# Melanoma-associated antigen 2 (MAGEA2), Homo sapiens

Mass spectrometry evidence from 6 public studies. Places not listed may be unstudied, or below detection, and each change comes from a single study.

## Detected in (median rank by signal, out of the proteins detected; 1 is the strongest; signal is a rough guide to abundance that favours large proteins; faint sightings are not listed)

- Ishikawa cells; rank 4100 of 6800 (1 study)
- embryonic stem cells; rank 4200 of 7200 (1 study)
- prostate cancer cells; rank 5900 of 9600 (1 study)
- A375 cells; rank 5800 of 9000 (1 study)

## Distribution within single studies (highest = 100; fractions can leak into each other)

- central nervous system cancer cell lines 100, esophagus cancer cell lines 60, soft tissue cancer cell lines 57, skin cancer cell lines 42, down to pleura cancer cell lines 8

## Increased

- covalent PIN1 inhibitor CL41 vs DMSO, in cultured human cells: 2.1-fold (n=2)
- covalent PIN1 inhibitor CL71 vs DMSO, in cultured human cells: 1.7-fold (n=2)